Pseudomonas aeruginosa PA1048 Probable outer membrane protein

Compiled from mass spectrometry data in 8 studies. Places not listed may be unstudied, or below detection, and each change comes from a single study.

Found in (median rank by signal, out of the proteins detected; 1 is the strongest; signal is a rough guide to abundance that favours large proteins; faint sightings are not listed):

* cultured cells (Pseudomonas aeruginosa with Pseudomonas phage phiKZ) [#740 of 3300 (1 study)]
* cultured cells [#1100 of 3100 (6 studies, 760 to 2600)]
* cultured cells (Pseudomonas aeruginosa with Pseudomonas phage WCHPA-P1) [#1600 of 3400 (1 study)]

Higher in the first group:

* Pseudomonas aeruginosa clinical isolate LESB58 grown in cation-adjusted Mueller-Hinton broth | aztreonam (4 h) vs untreated 4 h control | 1.8× (n=4)
* Pseudomonas aeruginosa clinical isolate LESB58 grown in cation-adjusted Mueller-Hinton broth | carbenicillin (4 h) vs untreated 4 h control | 11× (n=4)
* Pseudomonas aeruginosa clinical isolate LESB58 grown in cation-adjusted Mueller-Hinton broth | piperacillin (4 h) vs untreated 4 h control | 1.6× (n=4)
* Pseudomonas aeruginosa clinical isolate LESlike1 grown in cation-adjusted Mueller-Hinton broth | carbenicillin (4 h) vs untreated 4 h control | 2.6× (n=4)

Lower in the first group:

* Pseudomonas aeruginosa clinical isolate LESB58 grown in cation-adjusted Mueller-Hinton broth | hydrogen peroxide (2 h) vs untreated 2 h control | 1.7× (n=4)
* Pseudomonas aeruginosa cultured in LB medium to early stationary phase | oxaborole-resistant mutant 10 vs wild type | 1.5× (n=4)
* Pseudomonas aeruginosa PAO1 cells grown in LB | 60 min vs 0 min after spectinomycin, in wild type | 1.7× (n=3)
* Pseudomonas aeruginosa PAO1 cells grown in LB | 60 min vs 0 min after spectinomycin, in lon disruption mutant | 1.8× (n=3)